PCMT1 (Protein-L-isoaspartate(D-aspartate) O-methyltransferase), Bos taurus [P15246]

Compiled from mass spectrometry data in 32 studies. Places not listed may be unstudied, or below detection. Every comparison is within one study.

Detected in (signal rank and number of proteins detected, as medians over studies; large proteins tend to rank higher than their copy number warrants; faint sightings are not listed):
cerebral cortex [#180 of 1200 (1 study)]
vitreous humor [#180 of 1200 (1 study)]
arcuate nucleus [#410 of 4300 (1 study)]
skeletal muscle [#150 of 590 (2 studies, 150 to 160)]
longissimus thoracis muscle [#160 of 600 (1 study)]
anterior pituitary [#480 of 3800 (1 study)]
oocytes [#250 of 700 (2 studies, 230 to 270)]
embryo [#440 of 1700 (1 study)]
4-6 cell embryo [#440 of 1600 (1 study)]
8-12 cell embryo [#430 of 1600 (1 study)]
milk somatic cells [#460 of 1500 (1 study)]
sperm [#510 of 1700 (3 studies, 500 to 580)]
submandibular gland [#720 of 3100 (1 study)]
granulosa cells [#920 of 4100 (1 study)]
testis [#970 of 4400 (1 study)]
kidney [#1200 of 5200 (1 study)]
rumen epithelium [#980 of 3000 (1 study)]
endometrial epithelial cells [#880 of 1700 (1 study)]
MDBK cells (Bos taurus with Caprine alphaherpesvirus 1) [#1300 of 3100 (1 study)]
myoblasts [#1600 of 4800 (1 study)]
corpus luteum [#960 of 1700 (1 study)]
blastocyst [#1100 of 2200 (2 studies, 880 to 1400)]
MDBK cells [#1400 of 3100 (1 study)]
cumulus cells [#1400 of 2100 (1 study)]

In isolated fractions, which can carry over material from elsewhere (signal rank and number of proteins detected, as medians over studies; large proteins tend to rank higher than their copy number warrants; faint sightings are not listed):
lens cortex, soluble fraction [#100 of 710 (1 study)]
lens cortex, insoluble fraction [#150 of 1200 (1 study)]
vitreous humor, extracellular vesicles [#180 of 970 (1 study)]
ovarian cortex, decellularized extracellular matrix [#340 of 1900 (1 study)]
ovarian medulla, decellularized extracellular matrix [#380 of 2200 (1 study)]
heart, mitochondria [#550 of 3500 (1 study)]
oviduct, decellularized extracellular matrix [#510 of 2500 (1 study)]
rod outer segments, membranes [#650 of 2900 (1 study)]

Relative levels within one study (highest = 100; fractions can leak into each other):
ovarian cortex decellularized extracellular matrix 100, ovarian medulla decellularized extracellular matrix 89, oviduct decellularized extracellular matrix 71, endometrium decellularized extracellular matrix 28

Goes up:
dexamethasone vs untreated, in culture medium of knee articular cartilage explants from 1-2-week-old calves: 2.9x (n=3)
heat inactivation after EV depletion vs no heat inactivation, in small extracellular vesicles isolated by ultracentrifugation from foetal bovine serum: 2.1x (n=3)
heat inactivation after EV depletion vs heat inactivation before EV depletion, in small extracellular vesicles isolated by ultracentrifugation from foetal bovine serum: 1.6x (n=3)
conventional differentiation medium vs undifferentiated myoblasts in myoblast medium, in primary bovine myoblast lines derived from skeletal muscle and expanded in culture: 1.4x (n=2)

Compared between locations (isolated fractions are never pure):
endometrium vs oviduct, in Bos taurus decellularized extracellular matrix: 2.5x lower (n=10)
outer cortex region 1 vs outer cortex region 2, in insoluble fraction of lens cortex fiber cells from bovine lenses: 2.1x lower (n=4)
outer cortex region 1 vs outer cortex region 2, in soluble fraction of lens cortex fiber cells from bovine lenses: 2.4x lower (n=4)
outer cortex region 2 vs inner cortex, in insoluble fraction of lens cortex fiber cells from bovine lenses: 2.3x lower (n=4)
outer cortex region 2 vs inner cortex, in soluble fraction of lens cortex fiber cells from bovine lenses: 1.6x lower (n=4)